**TBC1D8B – TBC1 domain family member 8B in Homo sapiens**

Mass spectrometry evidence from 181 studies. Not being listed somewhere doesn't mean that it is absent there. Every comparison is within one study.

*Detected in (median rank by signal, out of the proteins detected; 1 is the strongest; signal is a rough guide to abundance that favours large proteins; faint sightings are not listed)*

• VL-17A cells  rank 300 of 6100 (1 study)
• OPM-2 cells  rank 450 of 8100 (1 study)
• LP-1 cells  rank 520 of 8100 (1 study)
• QBI-293 cells  rank 770 of 7000 (1 study)
• T-ALL cells  rank 940 of 7500 (1 study)
• mesangial cells  rank 1200 of 6800 (1 study)
• coronary artery smooth muscle cells  rank 1100 of 3600 (2 studies, 1100 to 1200)
• kidney tubular epithelial cells  rank 1900 of 9200 (1 study)
• Calu-3 cells (Homo sapiens with Severe acute respiratory syndrome coronavirus 2)  rank 1900 of 7500 (2 studies, 1200 to 2600)
• MRC-5 cells (Homo sapiens with Simian adenovirus Y25 with Severe acute respiratory syndrome coronavirus 2)  rank 1800 of 5900 (1 study)
• MRC-5 cells  rank 1800 of 5900 (1 study)
• HFFF-TERT fibroblasts (Homo sapiens with human cytomegalovirus)  rank 1900 of 5800 (1 study)
• pancreas  rank 1900 of 5500 (2 studies, 1800 to 2000)
• ARPE-19 cells  rank 2300 of 8300 (1 study)
• BJ fibroblasts  rank 1300 of 2500 (1 study)
• sperm  rank 1900 of 5000 (3 studies, 990 to 3800)
• THP-1 macrophages (Homo sapiens with Vaccinia virus)  rank 2200 of 7200 (1 study)
• melanoma cells  rank 2400 of 7400 (1 study)
• fibroblasts (Homo sapiens with Murine respirovirus)  rank 2500 of 7300 (1 study)
• rectal cancer  rank 1800 of 4000 (1 study)
• urothelial cells (Homo sapiens with BK polyomavirus)  rank 2500 of 7500 (1 study)
• fibroblasts  rank 2500 of 7000 (2 studies, 2400 to 2500)
• MO3.13 cells  rank 1300 of 2000 (1 study)
• urothelial cells  rank 2600 of 7500 (1 study)
• iPSC-derived retinal pigment epithelium  rank 2600 of 7600 (1 study)
• THP-1 macrophages  rank 2100 of 4800 (5 studies, 72 to 2600)
• HFFF-TERT fibroblasts (Homo sapiens with Vaccinia virus)  rank 2600 of 6900 (2 studies, 2400 to 2700)
• HFFF-TERT fibroblasts  rank 2600 of 6900 (2 studies, 2400 to 2700)
• A-498 cells  rank 2700 of 7400 (1 study)
• cancer cell lines  rank 2700 of 7300 (1 study)
• HFFF-TERT fibroblasts (Homo sapiens with Human betaherpesvirus 5)  rank 2700 of 7000 (2 studies)
• renal proximal tubular epithelial cells (Homo sapiens with BK polyomavirus)  rank 2800 of 7500 (1 study)
• placenta barrier model  rank 2700 of 7000 (1 study)
• mesenchymal stem cells  rank 2700 of 6900 (2 studies, 2500 to 2900)
• intestinal epithelial cell monolayers  rank 2400 of 5500 (1 study)
• liver sinusoidal endothelial cells  rank 2700 of 6800 (1 study)
• prostate cancer organoids  rank 2800 of 7100 (1 study)
• renal proximal tubular epithelial cells  rank 2900 of 7500 (1 study)
• Huh7 cells (Homo sapiens with MERS coronavirus)  rank 2800 of 6900 (1 study)
• Huh7 cells (Homo sapiens with SARS coronavirus)  rank 2800 of 6500 (1 study)
• HFFF2 cells  rank 2800 of 6700 (1 study)
• RPE1 cells  rank 1900 of 3000 (1 study)
• breast  rank 3000 of 7300 (1 study)
• pleura  rank 2600 of 5500 (1 study)
• bone marrow mesenchymal stem cells  rank 3000 of 7100 (1 study)
• pancreatic tumor  rank 3300 of 8200 (2 studies)
• hepatic stellate cells  rank 3000 of 6400 (1 study)
• fibroblasts (Homo sapiens with human cytomegalovirus)  rank 3000 of 6600 (1 study)
• enteroids  rank 3000 of 6300 (1 study)
• synovial membrane  rank 3200 of 7000 (1 study)
• osteoblasts  rank 3200 of 7100 (1 study)
• skin fibroblasts  rank 3000 of 5700 (3 studies, 2800 to 4900)
• liver  rank 3200 of 6600 (2 studies, 2400 to 4000)
• NCI-H23 cells  rank 2900 of 5400 (2 studies, 880 to 5000)
• skeletal muscle myotubes  rank 2300 of 3300 (1 study)
• SNU-C5 cells (Homo sapiens with Escherichia coli)  rank 3900 of 9100 (1 study)
• GAMG cells  rank 3300 of 6600 (1 study)
• HepG2 cells  rank 3200 of 6200 (6 studies, 1000 to 6100)
• intestinal organoid monolayers (Homo sapiens with microbial community)  rank 3300 of 6300 (1 study)
• cultured cancer cells  rank 3800 of 8300 (1 study)
• lentoid bodies  rank 3900 of 8700 (1 study)
• SNU-C5 cells  rank 3800 of 8000 (1 study)
• 1BR3-hTERT cells  rank 3600 of 7400 (1 study)
• hepatocytes  rank 2900 of 4600 (2 studies, 2800 to 3000)
• LS1034 cells  rank 3800 of 7900 (1 study)
• LPS141 cells  rank 3500 of 6600 (1 study)
• glioblastoma  rank 3400 of 6200 (2 studies, 870 to 6000)
• exocrine pancreas  rank 3300 of 5800 (2 studies, 2900 to 3800)
• fibroblasts (Homo sapiens with Human betaherpesvirus 5)  rank 3600 of 6900 (1 study)
• lung  rank 4300 of 9800 (2 studies, 3700 to 5000)
• pancreatic islets  rank 3400 of 5800 (2 studies, 2700 to 4000)
• SK-MEL-2 cells  rank 3600 of 6600 (1 study)
• adrenal gland  rank 3800 of 6900 (2 studies, 3500 to 4000)
• leukemic stem/progenitor cells  rank 4000 of 7800 (1 study)
• jejunal enterocytes  rank 3600 of 6200 (1 study)
• TIG-3 cells  rank 3700 of 6700 (1 study)
• retinal pigment epithelium  rank 3900 of 7100 (1 study)
• jejunal enteroids  rank 3800 of 6700 (1 study)
• cancer-associated fibroblasts  rank 3800 of 6700 (2 studies)
• HCT116 cells  rank 4000 of 7200 (8 studies, middle half 3400 to 4200)
• Huh7 cells  rank 4600 of 9800 (3 studies, 3000 to 4600)
• bone marrow mesenchymal stromal cells  rank 3600 of 5800 (1 study)
• HFFF2 cells (Homo sapiens with Human betaherpesvirus 5)  rank 3900 of 6800 (1 study)
• SW1990 cells  rank 3900 of 7000 (1 study)
• MDA-MB-231 cells  rank 4300 of 7900 (4 studies, 2900 to 5700)
• HEK293 cells  rank 4100 of 7200 (10 studies, middle half 2400 to 4500)
• dermal fibroblasts  rank 3800 of 6100 (4 studies, 3400 to 4000)
• HCCLM3 cells  rank 3700 of 5800 (1 study)
• hTERT RPE-1 cells  rank 4300 of 7800 (2 studies, 3600 to 5000)
• granulosa cells  rank 3700 of 5700 (1 study)
• synovial fibroblasts  rank 3800 of 6000 (1 study)
• KM12SM cells  rank 4000 of 6700 (1 study)
• kidney  rank 4000 of 6400 (1 study)
• LS180 cells  rank 5200 of 11000 (1 study)
• Hs 578T cells  rank 3800 of 5500 (1 study)
• SK-MEL-28 cells  rank 5300 of 11000 (1 study)
• LM2 cells  rank 4400 of 7400 (1 study)
• pericytes  rank 4200 of 6500 (1 study)
• articular chondrocytes  rank 4500 of 7200 (1 study)
• NCI-H2030 cells  rank 4100 of 6200 (1 study)
• mobilized peripheral blood CD34+ cells  rank 4800 of 8300 (1 study)
• lymphoma cell lines  rank 5000 of 9100 (1 study)
• U-87 MG cells  rank 4500 of 7400 (1 study)
• D283 Med cells  rank 5200 of 9600 (1 study)
• jejunal mucosa  rank 4200 of 6400 (1 study)
• exocrine pancreas parenchyma  rank 4100 of 5900 (1 study)
• BJ-5ta cells  rank 4300 of 6400 (1 study)
• pancreatic neuroendocrine neoplasm  rank 4500 of 7000 (1 study)
• pericytes (Homo sapiens with Severe acute respiratory syndrome coronavirus 2)  rank 4300 of 6500 (1 study)
• pericytes (Homo sapiens with Human immunodeficiency virus 1 with Severe acute respiratory syndrome coronavirus 2)  rank 4400 of 6500 (1 study)
• colorectal tumor  rank 4900 of 8000 (2 studies, 3900 to 5800)
• HT-29 cells  rank 5200 of 9100 (3 studies, 5200 to 5300)
• KBM-7 cells  rank 4800 of 7500 (1 study)
• colorectal cancer organoids  rank 4400 of 6400 (1 study)
• osteosarcoma cells  rank 4700 of 7100 (1 study)
• RCC4 cells  rank 4400 of 6300 (1 study)
• A375 cells  rank 5100 of 8600 (2 studies, 4200 to 6100)
• kidney tubulointerstitium  rank 4600 of 6800 (1 study)
• NCI-H1568 cells  rank 4700 of 7200 (1 study)
• transplanted colon organoids  rank 4600 of 6700 (1 study)
• valve interstitial cells  rank 4900 of 7600 (1 study)
• GP2d cells  rank 4700 of 6700 (1 study)
• PC-3 cells  rank 5100 of 7500 (4 studies, 4500 to 5500)
• BT-20 cells  rank 5400 of 8100 (1 study)
• colon organoids  rank 5200 of 7500 (1 study)
• liver endothelial cells  rank 5800 of 8400 (1 study)
• foreskin fibroblasts  rank 6000 of 8800 (1 study)
• MDA-MB-468 cells  rank 7300 of 11000 (1 study)
• 1321N1 cells  rank 7300 of 11000 (1 study)

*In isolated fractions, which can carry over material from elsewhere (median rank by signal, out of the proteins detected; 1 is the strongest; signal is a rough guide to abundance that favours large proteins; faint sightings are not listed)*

• Man-13 embryonic stem cells, culture medium  rank 480 of 2300 (1 study)
• fibroblasts, cytosol  rank 1400 of 6100 (1 study)
• fibroblasts, cytosol (Homo sapiens with Murine respirovirus)  rank 1500 of 5900 (1 study)

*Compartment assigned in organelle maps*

• cytosol  HEK293 cells, SGBS preadipocytes

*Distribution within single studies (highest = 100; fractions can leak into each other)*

• autonomic ganglia cancer cell lines 100, kidney cancer cell lines 98, haematopoietic and lymphoid cancer cell lines 82, bone cancer cell lines 75, down to upper aerodigestive tract cancer cell lines 48
• HCC70 cells 100, SK-BR-3 cells 97, BT-549 cells 64, LCC2 cells 59, down to MCF7 cells 25
• HCC1419 cells 100, HCC38 cells 59, BT-20 cells 59, HCC1143 cells 38, down to MDA-MB-157 cells 20
• HCC1599 cells 100, SUM185PE cells 84, MDA-MB-231 cells 76, HCC2157 cells 74, down to MDA-MB-453 cells 51
• SK-MEL-3 cells 100, G-361 cells 52, A375 cells 40, SH-4 cells 39, down to SK-MEL-1 cells 33
• COG-LL-355h cells 100, SUP-B15 cells 78, NALL-1 cells 68, COG-LL-394h cells 64, down to HAL-01 cells 11
• fractions of HEK293T cells: whole 100, microsomes 92, REEP5-positive ER membrane vesicles 34

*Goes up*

• human 1BR3-hTERT immortalized fibroblasts | 6 Gy irradiation (48 h) vs untreated, in PBRM1 knockout cells | 1.4-fold (n=2)
• human 22Rv1 prostate cancer cells vs human RWPE-1 benign prostate epithelial cells | 22Rv1 prostate cancer cells vs benign RWPE-1 cells, both in MEM | 1.7-fold (n=3)
• human A431 epidermoid carcinoma cells | gefitinib (48 h) vs untreated, both with control siRNA | 1.5-fold (n=3)
• primary B cells isolated from human peripheral blood and cultured | EBV infection (4 days) vs uninfected | 3.1-fold (n=3)
• primary B cells isolated from human peripheral blood and cultured | EBV infection (7 days) vs uninfected | 4.4-fold (n=3)
• primary B cells isolated from human peripheral blood and cultured | EBV infection (14 days) vs uninfected | 4.5-fold (n=3)
• primary B cells isolated from human peripheral blood and cultured | EBV infection (28 days) vs uninfected | 4.1-fold (n=3)
• human HCCLM3 hepatocellular carcinoma cells | TGFB1 (10 ng/mL, 48 h) vs untreated | 1.8-fold (n=3)
• human hTERT RPE-1 retinal pigment epithelial cells | ionizing radiation-induced senescence vs proliferating cells | 1.9-fold (n=4)
• H9 human embryonic stem cells differentiating into induced neurons by NGN2 induction | day 1 vs day 0 of neuronal differentiation | 1.5-fold (n=2)
• H9 human embryonic stem cells differentiating into induced neurons by NGN2 induction | day 2 vs day 0 of neuronal differentiation | 1.6-fold (n=2)
• H9 human embryonic stem cells differentiating into induced neurons by NGN2 induction | day 4 vs day 0 of neuronal differentiation | 1.3-fold (n=2)
• human iPSC-derived endothelial cells vs human induced pluripotent stem cells | iPSC-derived endothelial cells (day 21) vs undifferentiated iPSCs | 7.9-fold (n=3)
• human induced pluripotent stem cells differentiated into keratinocytes in culture | day 17 of differentiation vs day 0 | quantified only in Day 17 (n=5)
• human induced pluripotent stem cells differentiated into keratinocytes in culture | passage 0 vs day 17 of differentiation | 1.6-fold (n=5)
• human KGN granulosa tumor cells | 50 µM forskolin (24 h) vs ethanol solvent control | 2-fold (n=3)
• human MCF10A cells | TGF-β1 (10 days) vs untreated | 2-fold (n=2)
• human MDA-MB-231 breast cancer cells | palbociclib (7 days) vs DMSO, in serum-containing medium | 2.1-fold (n=2)
• human MDA-MB-231 breast cancer cells | palbociclib (7 days) vs DMSO, serum-free medium for the last 24 h | 1.7-fold (n=3)
• human OMM2.5 uveal melanoma cells expressing Cas9 with a doxycycline-inducible CDS2 sgRNA | doxycycline-induced CDS2 knockout vs DMSO vehicle | 1.7-fold (n=3)
• human PANC-1 pancreatic cancer cells | RMC-7977 (168 h) vs DMSO | 2.1-fold (n=3)
• pancreatic cells differentiated in vitro from human embryonic stem cell line HUES8 | day 59 duct-like organoids vs day 13 pancreatic progenitors | 1.9-fold (n=3)
• human PC3 prostate cancer cells vs human RWPE-1 benign prostate epithelial cells | PC3 prostate cancer cells vs benign RWPE-1 cells, both in MEM | 3.3-fold (n=3)
• human RPE1 cells arrested in G1 with palbociclib | palbociclib 6 days vs 2 days | 1.5-fold (n=3)
• human RPE1 cells arrested in G1 with palbociclib | palbociclib alone (enlarged) vs palbociclib plus Torin1 for 6 days | 1.6-fold (n=3)

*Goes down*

• human ASC/TERT1 adipose-derived mesenchymal stem cells carrying an empty vector | osteogenic induction for 14 days vs growth medium (day 0), mock control cells | 1.7-fold (n=3)
• human Calu-3 lung adenocarcinoma cells | alpha variant SARS-CoV-2 (7 days) vs not infected | 1.4-fold (n=3)
• adipocytes differentiated in culture from stromal vascular fraction cells of human subcutaneous adipose tissue | rosiglitazone vs solvent control | 1.8-fold (n=7)
• human HEK293T cells | chronic heat stress 39 °C for 1 day vs 37 °C, wild type | 2.4-fold (n=3)
• human HEK293T cells | chronic heat stress 39 °C for 4 days vs 37 °C, Hsp90α knockout | 2-fold (n=3)
• human HEK293T cells | chronic heat stress 39 °C for 1 day vs 37 °C, Hsp90β knockout | 1.5-fold (n=3)
• human induced pluripotent stem cells 201B7 vs human dermal fibroblasts HDF1388 in culture | iPSC 201B7 vs parental dermal fibroblasts | 7.2-fold (n=3)
• early-stage non-small cell lung cancer tumours | large cell neuroendocrine carcinoma vs adenocarcinoma | 1.6-fold (n=10)
• human induced pluripotent stem cell-derived retinal pigment epithelium monolayers | 48 h after enzymatic dissociation vs undissociated monolayer | 1.3-fold (n=3)

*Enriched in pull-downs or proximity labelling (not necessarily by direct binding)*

• immunoprecipitates from human induced pluripotent stem cells | anti-G9a pull-down vs control IgG pull-down | quantified only in G9a IP (n=3, technical repeats)
• APEX2 proximity-labelling streptavidin pull-downs from human U2OS Flp-In T-REx cells expressing mitochondria-anchored FRB-FIS1 | APEX2-ULK1 wild type vs APEX2 alone, both tethered to mitochondria | quantified only in ULK1 wild-type (n=3)

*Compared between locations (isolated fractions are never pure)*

• washed milk fat globules from human breast milk | milk fat globule membrane fraction vs intact milk fat globules | 3.9-fold higher (n=12)
• Homo sapiens foreskin fibroblasts | nuclear vs cytoplasmic fraction, mock-infected | 2.1-fold higher (n=3)
• Homo sapiens | immortalized HCMEC/D3 cells vs primary HBMVEC | 2.9-fold lower (n=3)

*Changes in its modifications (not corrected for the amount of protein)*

• S1035 phosphorylation (Q0IIM8): human NCI-H358 lung cancer cells | MRTX1257 (24 h) vs DMSO | 1.4-fold lower (n=4)
• S1035 phosphorylation (Q0IIM8): human OVCAR5 ovarian cancer cells | cisplatin for 24 h vs untreated, V5-CT45 cells | 2.9-fold lower (n=4)
• S953 phosphorylation (Q0IIM8): human NCI-H358 lung cancer cells | MRTX1257 (24 h) vs DMSO | 1.3-fold lower (n=4)
• S953 phosphorylation (Q0IIM8): human pluripotent stem cells differentiating into cerebral organoids | 4 days vs 0 min of differentiation | 1.9-fold lower (n=4)
• S953 phosphorylation (Q0IIM8): human pluripotent stem cells differentiating into cerebral organoids | 8 days vs 0 min of differentiation | 1.5-fold lower (n=4)